Title: Bos taurus HCCS, Holocytochrome c-type synthase

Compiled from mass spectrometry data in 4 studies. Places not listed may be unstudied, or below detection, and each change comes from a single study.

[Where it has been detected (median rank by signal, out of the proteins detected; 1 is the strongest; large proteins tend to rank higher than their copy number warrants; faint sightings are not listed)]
granulosa cells; no. 750 of 4100 (1 study)
myoblasts; no. 1900 of 4800 (1 study)
kidney; no. 3300 of 5200 (1 study)

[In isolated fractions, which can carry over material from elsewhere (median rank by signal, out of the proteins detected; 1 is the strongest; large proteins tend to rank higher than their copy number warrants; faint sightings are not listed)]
heart, mitochondria; no. 430 of 3500 (1 study)